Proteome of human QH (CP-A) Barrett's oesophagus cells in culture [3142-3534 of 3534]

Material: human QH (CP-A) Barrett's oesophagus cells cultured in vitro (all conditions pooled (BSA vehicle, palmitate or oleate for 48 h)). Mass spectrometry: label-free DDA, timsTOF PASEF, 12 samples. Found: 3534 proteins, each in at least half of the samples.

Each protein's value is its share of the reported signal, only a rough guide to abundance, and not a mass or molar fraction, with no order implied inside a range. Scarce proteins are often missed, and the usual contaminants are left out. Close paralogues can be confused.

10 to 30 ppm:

| Gene | Description |
| --- | --- |
| AACS | Acetoacetyl-CoA synthetase |
| AFF4 | AF4/FMR2 family member 4 |
| AGL | Glycogen debranching enzyme |
| AGO1 | Protein argonaute-1 |
| AKAP12 | A-kinase anchor protein 12 |
| ARAP1 | Arf-GAP with Rho-GAP domain, ANK repeat and PH domain-containing protein 1 |
| ARF4 | ADP-ribosylation factor 4 |
| ARHGAP10 | Rho GTPase-activating protein 10 |
| ATP6V1D | V-type proton ATPase subunit D |
| C18orf32 | UPF0729 protein C18orf32 |
| CA2 | Carbonic anhydrase 2 |
| CARMIL1 | F-actin-uncapping protein LRRC16A |
| CCDC12 | Coiled-coil domain-containing protein 12 |
| CCDC22 | Coiled-coil domain-containing protein 22 |
| CCNT1 | Cyclin-T1 |
| CDCP1 | CUB domain-containing protein 1 |
| CETN3 | Centrin-3 |
| CHD1L | Chromodomain-helicase-DNA-binding protein 1-like |
| CLIC3 | Chloride intracellular channel protein 3 |
| CLPP | ATP-dependent Clp protease proteolytic subunit, mitochondrial |
| COQ7 | NADPH-dependent 3-demethoxyubiquinone 3-hydroxylase, mitochondrial |
| COQ8B | Atypical kinase COQ8B, mitochondrial |
| CSNK1G3/CSNK1G2 | Casein kinase I isoform gamma-3 |
| CTH | Cystathionine gamma-lyase |
| CYFIP2 | Cytoplasmic FMR1-interacting protein 2 |
| DDX24 | ATP-dependent RNA helicase DDX24 |
| DDX47 | Probable ATP-dependent RNA helicase DDX47 |
| DDX55 | ATP-dependent RNA helicase DDX55 |
| DFFB | DNA fragmentation factor subunit beta |
| DNAJB4 | DnaJ homolog subfamily B member 4 |
| DOCK7 | Dedicator of cytokinesis protein 7 |
| DTD1 | D-aminoacyl-tRNA deacylase 1 |
| DUSP23 | Dual specificity protein phosphatase 23 |
| DYNLL1 | Dynein light chain 1, cytoplasmic |
| EEA1 | Early endosome antigen 1 |
| EEFSEC | Selenocysteine-specific elongation factor |
| EHD4 | EH domain-containing protein 4 |
| ELOA | Elongin-A |
| EMG1 | Ribosomal RNA small subunit methyltransferase NEP1 |
| EPB41L5 | Band 4.1-like protein 5 |
| EXOSC7 | Exosome complex component RRP42 |
| FADS3 | Fatty acid desaturase 3 |
| FN3KRP | Ketosamine-3-kinase |
| FOXK1 | Forkhead box protein K1 |
| FPGT | Fucose-1-phosphate guanylyltransferase |
| GEMIN4 | Gem-associated protein 4 |
| GPKOW | G-patch domain and KOW motifs-containing protein |
| GTF2H3 | General transcription factor IIH subunit 3 |
| H2AC21 | Histone H2A type 2-B |
| H2AX | Histone H2AX |
| HDHD2 | Haloacid dehalogenase-like hydrolase domain-containing protein 2 |
| HELZ2 | 3'-5' exoribonuclease HELZ2 |
| HIP1R | Huntingtin-interacting protein 1-related protein |
| HTT | Huntingtin |
| IRF2BP1 | Interferon regulatory factor 2-binding protein 1 |
| IRF2BPL | Probable E3 ubiquitin-protein ligase IRF2BPL |
| KLHDC4 | Kelch domain-containing protein 4 |
| KRI1 | Protein KRI1 homolog |
| LAD1 | Ladinin-1 |
| LRRFIP2 | Leucine-rich repeat flightless-interacting protein 2 |
| MAN2A1 | Alpha-mannosidase 2 |
| MBD3 | Methyl-CpG-binding domain protein 3 |
| MCTS1 | Malignant T-cell-amplified sequence 1 |
| MED8 | Mediator of RNA polymerase II transcription subunit 8 |
| METTL3 | N(6)-adenosine-methyltransferase catalytic subunit METTL3 |
| MOCS2 | Molybdopterin synthase catalytic subunit |
| MPG | DNA-3-methyladenine glycosylase |
| MROH1 | Maestro heat-like repeat-containing protein family member 1 |
| NAA35 | N-alpha-acetyltransferase 35, NatC auxiliary subunit |
| NADK2 | NAD kinase 2, mitochondrial |
| NAPRT | Nicotinate phosphoribosyltransferase |
| NBAS | NBAS subunit of NRZ tethering complex |
| NCAPD2 | Condensin complex subunit 1 |
| NCAPG | Condensin complex subunit 3 |
| NCAPG2 | Condensin-2 complex subunit G2 |
| NGDN | Neuroguidin |
| NSRP1 | Nuclear speckle splicing regulatory protein 1 |
| NUFIP2 | FMR1-interacting protein NUFIP2 |
| NUP88 | Nuclear pore complex protein Nup88 |
| OAS3 | 2'-5'-oligoadenylate synthase 3 |
| OGFOD1 | Prolyl 3-hydroxylase OGFOD1 |
| OSBPL10 | Oxysterol-binding protein-related protein 10 |
| OSBPL8 | Oxysterol-binding protein-related protein 8 |
| PACS1 | Phosphofurin acidic cluster sorting protein 1 |
| PANX1 | Pannexin-1 |
| PATL1 | Protein PAT1 homolog 1 |
| PHKB | Phosphorylase b kinase regulatory subunit beta |
| PLS1 | Plastin-1 |
| PNKP | Bifunctional polynucleotide phosphatase/kinase |
| POLD1 | DNA polymerase delta catalytic subunit |
| POLD2 | DNA polymerase delta subunit 2 |
| PPP1R12C | Protein phosphatase 1 regulatory subunit 12C |
| PPWD1 | Peptidylprolyl isomerase domain and WD repeat-containing protein 1 |
| PSMG3 | Proteasome assembly chaperone 3 |
| RAB18 | Ras-related protein Rab-18 |
| RALGAPB | Ral GTPase-activating protein subunit beta |
| RB1 | Retinoblastoma-associated protein |
| RELA | Transcription factor p65 |
| RRAGC/RRAGD | Ras-related GTP-binding protein C |
| SH2D4A | SH2 domain-containing protein 4A |
| SMNDC1 | Survival of motor neuron-related-splicing factor 30 |
| SMURF2 | E3 ubiquitin-protein ligase SMURF2 |
| SNRPG/SNRPGP15 | Small nuclear ribonucleoprotein G |
| SPRYD4 | SPRY domain-containing protein 4 |
| SPTLC2 | Serine palmitoyltransferase 2 |
| SRPK2 | SRSF protein kinase 2 |
| SRR | Serine racemase |
| TBC1D4 | TBC1 domain family member 4 |
| THG1L | Probable tRNA(His) guanylyltransferase |
| TJP3 | Tight junction protein ZO-3 |
| TNRC6B | Trinucleotide repeat-containing gene 6B protein |
| TRIM21 | E3 ubiquitin-protein ligase TRIM21 |
| TRMU | Mitochondrial tRNA-specific 2-thiouridylase 1 |
| TUBB2B/TUBB2A | Tubulin beta-2B chain |
| TUBGCP3 | Gamma-tubulin complex component 3 |
| USP28 | Ubiquitin carboxyl-terminal hydrolase 28 |
| USP47 | Ubiquitin carboxyl-terminal hydrolase 47 |
| UTP4 | U3 small nucleolar RNA-associated protein 4 homolog |
| VANGL1 | Vang-like protein 1 |
| VMA12 | Vacuolar ATPase assembly protein VMA12 |
| WASL | Actin nucleation-promoting factor WASL |
| WDR46 | WD repeat-containing protein 46 |
| WDR75 | WD repeat-containing protein 75 |
| WRNIP1 | ATPase WRNIP1 |
| ZNF22 | Zinc finger protein 22 |
| ZNF787 | Zinc finger protein 787 |

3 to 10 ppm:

| Gene | Protein |
| --- | --- |
| AAR2 | Protein AAR2 homolog |
| ACTR10 | Actin-related protein 10 |
| ADAM9 | Disintegrin and metalloproteinase domain-containing protein 9 |
| AK4 | Adenylate kinase 4, mitochondrial |
| AKAP1 | A-kinase anchor protein 1, mitochondrial |
| ANAPC5 | Anaphase-promoting complex subunit 5 |
| ANLN | Anillin |
| AP1G2 | AP-1 complex subunit gamma-like 2 |
| APLP2 | Amyloid beta precursor like protein 2 |
| ARHGAP27 | Rho GTPase-activating protein 27 |
| ARHGEF11 | Rho guanine nucleotide exchange factor 11 |
| ARID1A | AT-rich interactive domain-containing protein 1A |
| ARL3 | ADP-ribosylation factor-like protein 3 |
| ARMC8 | Armadillo repeat-containing protein 8 |
| ATE1 | Arginyl-tRNA--protein transferase 1 |
| ATG9A | Autophagy-related protein 9A |
| ATP5ME | ATP synthase F(0) complex subunit e, mitochondrial |
| BACC1 | BPTF-associated chromatin complex component 1 |
| BAX | Apoptosis regulator BAX |
| BAZ1A | Bromodomain adjacent to zinc finger domain protein 1A |
| BYSL | Bystin |
| CASP6 | Caspase-6 |
| CCND1 | G1/S-specific cyclin-D1 |
| CFDP1 | Craniofacial development protein 1 |
| CGGBP1 | CGG triplet repeat-binding protein 1 |
| CHD1 | Chromodomain-helicase-DNA-binding protein 1 |
| CHTOP | Chromatin target of PRMT1 protein |
| CIAO2B | Cytosolic iron-sulfur assembly component 2B |
| CTCF | Transcriptional repressor CTCF |
| CWF19L1 | CWF19-like protein 1 |
| DCAF1 | DDB1- and CUL4-associated factor 1 |
| DCAF13 | DDB1- and CUL4-associated factor 13 |
| DCTPP1 | dCTP pyrophosphatase 1 |
| DDX41 | Probable ATP-dependent RNA helicase DDX41 |
| DDX60L | Probable ATP-dependent RNA helicase DDX60-like |
| DHCR7 | 7-dehydrocholesterol reductase |
| DHX57 | Putative ATP-dependent RNA helicase DHX57 |
| DIMT1 | Dimethyladenosine transferase |
| DNAJA4 | DnaJ homolog subfamily A member 4 |
| DNAJC2 | DnaJ homolog subfamily C member 2 |
| DPY30 | Protein dpy-30 homolog |
| DSG2 | Desmoglein-2 |
| EED | Polycomb protein EED |
| EHF | ETS homologous factor |
| EPS8L2 | Epidermal growth factor receptor kinase substrate 8-like protein 2 |
| ERCC2 | General transcription and DNA repair factor IIH helicase subunit XPD |
| ERRFI1 | ERBB receptor feedback inhibitor 1 |
| ETNK1 | Ethanolamine kinase 1 |
| F3 | Tissue factor |
| FAIM | Fas apoptotic inhibitory molecule 1 |
| FAM136A | Protein FAM136A |
| FCHO2 | F-BAR domain only protein 2 |
| FEN1 | Flap endonuclease 1 |
| FHIP2A | FHF complex subunit HOOK interacting protein 2A |
| FIP1L1 | Pre-mRNA 3'-end-processing factor FIP1 |
| GATAD2B | Transcriptional repressor p66-beta |
| GFUS | GDP-L-fucose synthase |
| GIPC1 | PDZ domain-containing protein GIPC1 |
| GPAT3 | Glycerol-3-phosphate acyltransferase 3 |
| GRK2 | Beta-adrenergic receptor kinase 1 |
| GTF2B | Transcription initiation factor IIB |
| GTF2H1 | General transcription factor IIH subunit 1 |
| GTF3C4 | General transcription factor 3C polypeptide 4 |
| HSD17B8 | (3R)-3-hydroxyacyl-CoA dehydrogenase |
| HSDL1 | Inactive hydroxysteroid dehydrogenase-like protein 1 |
| ILKAP | Integrin-linked kinase-associated serine/threonine phosphatase 2C |
| INPP4B | Inositol polyphosphate 4-phosphatase type II |
| INTS1 | Integrator complex subunit 1 |
| ISOC1 | Isochorismatase domain-containing protein 1 |
| ITPRIP | Inositol 1,4,5-trisphosphate receptor-interacting protein |
| JUP | Junction plakoglobin |
| KDM2A | Lysine-specific demethylase 2A |
| KDM3B | Lysine-specific demethylase 3B |
| KIAA1217 | Sickle tail protein homolog |
| KIF23 | Kinesin-like protein KIF23 |
| KLC2 | Kinesin light chain 2 |
| KLK6 | Kallikrein-6 |
| KRR1 | KRR1 small subunit processome component homolog |
| L1RE1 | LINE-1 retrotransposable element ORF1 protein |
| LAMB3 | Laminin subunit beta-3 |
| LEO1 | RNA polymerase-associated protein LEO1 |
| LHPP | Phospholysine phosphohistidine inorganic pyrophosphate phosphatase |
| LRRC1 | Leucine-rich repeat-containing protein 1 |
| LRSAM1 | E3 ubiquitin-protein ligase LRSAM1 |
| MAGED1 | Melanoma-associated antigen D1 |
| MAN1A1 | Mannosyl-oligosaccharide 1,2-alpha-mannosidase IA |
| MAP2K3 | Dual specificity mitogen-activated protein kinase kinase 3 |
| MAPK13 | Mitogen-activated protein kinase 13 |
| MARCHF5 | E3 ubiquitin-protein ligase MARCHF5 |
| MAX | Protein max |
| MDC1 | Mediator of DNA damage checkpoint protein 1 |
| MEPCE | 7SK snRNA methylphosphate capping enzyme |
| MFGE8 | Lactadherin |
| MIEN1 | Migration and invasion enhancer 1 |
| MLKL | Mixed lineage kinase domain-like protein |
| MLPH | Melanophilin |
| MORC2 | ATPase MORC2 |
| MRI1 | Methylthioribose-1-phosphate isomerase |
| MRPL39 | Large ribosomal subunit protein mL39 |
| MRPS18A | Large ribosomal subunit protein mL66 |
| MRPS6 | Small ribosomal subunit protein bS6m |
| MTA1 | Metastasis-associated protein MTA1 |
| MTHFS | 5-formyltetrahydrofolate cyclo-ligase |
| MYH14 | Myosin-14 |
| NDEL1/NDE1 | Nuclear distribution protein nudE-like 1 |
| NDUFAF1 | Complex I intermediate-associated protein 30, mitochondrial |
| NDUFB6 | NADH dehydrogenase [ubiquinone] 1 beta subcomplex subunit 6 |
| NELFB | Negative elongation factor B |
| NFXL1 | NF-X1-type zinc finger protein NFXL1 |
| NOA1 | Nitric oxide-associated protein 1 |
| NOP53 | Ribosome biogenesis protein NOP53 |
| NR2C2AP | Nuclear receptor 2C2-associated protein |
| NTPCR | Cancer-related nucleoside-triphosphatase |
| NUDT1 | Oxidized purine nucleoside triphosphate hydrolase |
| NUP35 | Nucleoporin NUP35 |
| OSTF1 | Osteoclast-stimulating factor 1 |
| OXR1 | Oxidation resistance protein 1 |
| PAF1 | RNA polymerase II-associated factor 1 homolog |
| PAK4 | Serine/threonine-protein kinase PAK 4 |
| PCBD1 | Pterin-4-alpha-carbinolamine dehydratase |
| PDCL3 | Phosducin-like protein 3 |
| PFDN5 | Prefoldin subunit 5 |
| PIK3AP1 | Phosphoinositide 3-kinase adapter protein 1 |
| PIR | Pirin |
| PNPLA2 | Patatin-like phospholipase domain-containing protein 2 |
| PPIL2 | RING-type E3 ubiquitin-protein ligase PPIL2 |
| PPP2R1B | Serine/threonine-protein phosphatase 2A 65 kDa regulatory subunit A beta isoform |
| PPP2R5A | Serine/threonine-protein phosphatase 2A 56 kDa regulatory subunit alpha isoform |
| PRPS2 | Ribose-phosphate pyrophosphokinase 2 |
| PRPSAP1 | Phosphoribosyl pyrophosphate synthase-associated protein 1 |
| PWP1 | Periodic tryptophan protein 1 homolog |
| Q6ZSR9 | Uncharacterized protein FLJ45252 |
| RAB11FIP1 | Rab11 family-interacting protein 1 |
| RAB32 | Ras-related protein Rab-32 |
| RALGPS2 | Ras-specific guanine nucleotide-releasing factor RalGPS2 |
| RANBP9 | Ran-binding protein 9 |
| RBPMS | RNA-binding protein with multiple splicing |
| RCL1 | RNA 3'-terminal phosphate cyclase-like protein |
| RCOR1 | REST corepressor 1 |
| REXO4 | RNA exonuclease 4 |
| RIF1 | Telomere-associated protein RIF1 |
| RIPK2 | Receptor-interacting serine/threonine-protein kinase 2 |
| RNGTT | mRNA-capping enzyme |
| RPP38 | Ribonuclease P protein subunit p38 |
| RPP40 | Ribonuclease P protein subunit p40 |
| RRAGA/RRAGB | Ras-related GTP-binding protein A |
| SAP130 | Histone deacetylase complex subunit SAP130 |
| SCRIB | Protein scribble homolog |
| SDSL | Serine dehydratase-like |
| SGPL1 | Sphingosine-1-phosphate lyase 1 |
| SH3BP1 | SH3 domain-binding protein 1 |
| SIPA1L1 | Signal-induced proliferation-associated 1-like protein 1 |
| SLC12A2 | Solute carrier family 12 member 2 |
| SLC12A7 | Solute carrier family 12 member 7 |
| SLC25A17 | Peroxisomal membrane protein PMP34 |
| SLC27A1 | Long-chain fatty acid transport protein 1 |
| SLFN5 | Schlafen family member 5 |
| SLX9 | Ribosome biogenesis protein SLX9 homolog |
| SMARCC1 | SWI/SNF complex subunit SMARCC1 |
| SMPD4 | Sphingomyelin phosphodiesterase 4 |
| SNRPA1 | U2 small nuclear ribonucleoprotein A' |
| SNTB1 | Beta-1-syntrophin |
| SNX8 | Sorting nexin-8 |
| SON | Protein SON |
| SORT1 | Sortilin |
| SP3 | Transcription factor Sp3 |
| SPATS2L | SPATS2-like protein |
| SRC | Proto-oncogene tyrosine-protein kinase Src |
| SRFBP1 | Serum response factor-binding protein 1 |
| SURF6 | Surfeit locus protein 6 |
| SUSD2 | Sushi domain-containing protein 2 |
| SYK | Tyrosine-protein kinase SYK |
| TACC2 | Transforming acidic coiled-coil-containing protein 2 |
| TAF6 | Transcription initiation factor TFIID subunit 6 |
| TAOK1 | Serine/threonine-protein kinase TAO1 |
| TDP2 | Tyrosyl-DNA phosphodiesterase 2 |
| TERF2 | Telomeric repeat-binding factor 2 |
| TERF2IP | Telomeric repeat-binding factor 2-interacting protein 1 |
| TMX4 | Thioredoxin-related transmembrane protein 4 |
| TNFRSF10A | Tumor necrosis factor receptor superfamily member 10A |
| TOM1L2 | TOM1-like protein 2 |
| TRAFD1 | TRAF-type zinc finger domain-containing protein 1 |
| TRIM33 | E3 ubiquitin-protein ligase TRIM33 |
| TRMT10A | tRNA methyltransferase 10 homolog A |
| TTI1 | TELO2-interacting protein 1 homolog |
| TUBGCP4 | Gamma-tubulin complex component 4 |
| UBAP1 | Ubiquitin-associated protein 1 |
| UBE2N | Ubiquitin-conjugating enzyme E2 N |
| UHRF1 | E3 ubiquitin-protein ligase UHRF1 |
| UPF2 | Regulator of nonsense transcripts 2 |
| UTP18 | U3 small nucleolar RNA-associated protein 18 homolog |
| UTP23 | rRNA-processing protein UTP23 homolog |
| WAC | WW domain-containing adapter protein with coiled-coil |
| WDHD1 | WD repeat and HMG-box DNA-binding protein 1 |
| WDR36 | WD repeat-containing protein 36 |
| WDR89 | WD repeat-containing protein 89 |
| WTAP | Pre-mRNA-splicing regulator WTAP |
| XPC | DNA repair protein complementing XP-C cells |
| XPO6 | Exportin-6 |
| XRCC4 | DNA repair protein XRCC4 |
| ZC2HC1A | Zinc finger C2HC domain-containing protein 1A |
| ZC3H8 | Zinc finger CCCH domain-containing protein 8 |
| ZCCHC8 | Zinc finger CCHC domain-containing protein 8 |
| ZFAND1 | AN1-type zinc finger protein 1 |
| ZMYND8 | MYND-type zinc finger-containing chromatin reader ZMYND8 |
| ZNF512 | Zinc finger protein 512 |
| ZNF629 | Zinc finger protein 629 |
| ZNRD2 | Protein ZNRD2 |

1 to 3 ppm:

| Gene name | Name |
| --- | --- |
| AFDN | Afadin |
| ALDH5A1 | Succinate-semialdehyde dehydrogenase, mitochondrial |
| ANTXR2 | Anthrax toxin receptor 2 |
| APAF1 | Apoptotic protease-activating factor 1 |
| BDH1 | D-beta-hydroxybutyrate dehydrogenase, mitochondrial |
| C8orf82 | UPF0598 protein C8orf82 |
| CD109 | CD109 antigen |
| CKB | Creatine kinase B-type |
| CMSS1 | Protein CMSS1 |
| DCAF7 | DDB1- and CUL4-associated factor 7 |
| DHRS2 | Dehydrogenase/reductase SDR family member 2, mitochondrial |
| EPPK1 | Epiplakin |
| FAM107B | Protein FAM107B |
| FAT1 | Protocadherin Fat 1 |
| FBXO2 | F-box only protein 2 |
| GSDMD | Gasdermin-D |
| HMGCS1 | Hydroxymethylglutaryl-CoA synthase, cytoplasmic |
| HMGN5 | High mobility group nucleosome-binding domain-containing protein 5 |
| IKBKG | NF-kappa-B essential modulator |
| ITFG1 | T-cell immunomodulatory protein |
| L2HGDH | L-2-hydroxyglutarate dehydrogenase, mitochondrial |
| LANCL2 | LanC-like protein 2 |
| LMO7 | LIM domain only protein 7 |
| LTV1 | Protein LTV1 homolog |
| MALT1 | Mucosa-associated lymphoid tissue lymphoma translocation protein 1 |
| MARCKSL1 | MARCKS-related protein |
| MAZ | Myc-associated zinc finger protein |
| MKI67 | Proliferation marker protein Ki-67 |
| NADSYN1 | Glutamine-dependent NAD(+) synthetase |
| NELFA | Negative elongation factor A |
| NPEPL1 | Probable aminopeptidase NPEPL1 |
| NR3C1 | Glucocorticoid receptor |
| NT5DC3 | 5'-nucleotidase domain-containing protein 3 |
| OSGEP | tRNA N6-adenosine threonylcarbamoyltransferase |
| PCIF1 | mRNA (2'-O-methyladenosine-N(6)-)-methyltransferase |
| PDE5A | cGMP-specific 3',5'-cyclic phosphodiesterase |
| PKP3 | Plakophilin-3 |
| POLD3 | DNA polymerase delta subunit 3 |
| PTBP3 | Polypyrimidine tract-binding protein 3 |
| PYCR3 | Pyrroline-5-carboxylate reductase 3 |
| RGPD8/RGPD5 | RANBP2-like and GRIP domain-containing protein 8 |
| RXRA/RXRG/RXRB | Retinoic acid receptor RXR-alpha |
| S100A14 | Protein S100-A14 |
| SAV1 | Protein salvador homolog 1 |
| SHTN1 | Shootin-1 |
| SPINT2 | Kunitz-type protease inhibitor 2 |
| STEAP1 | STEAP1 protein |
| SYVN1 | E3 ubiquitin-protein ligase synoviolin |
| TCF25 | Ribosome quality control complex subunit TCF25 |
| TFAP2E/TFAP2A/TFAP2B | Transcription factor AP-2-epsilon |
| TRIM2 | Tripartite motif-containing protein 2 |
| TSTD1 | Thiosulfate:glutathione sulfurtransferase |
| UNG | Uracil-DNA glycosylase |

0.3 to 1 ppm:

| Gene | Protein name |
| --- | --- |
| EEF1A2 | Elongation factor 1-alpha 2 |
| GMDS | GDP-mannose 4,6 dehydratase |
| MACROH2A2 | Core histone macro-H2A.2 |
| PRIM2 | DNA primase large subunit |
| RPS6KA4 | Ribosomal protein S6 kinase alpha-4 |
| ZNF385A | Zinc finger protein 385A |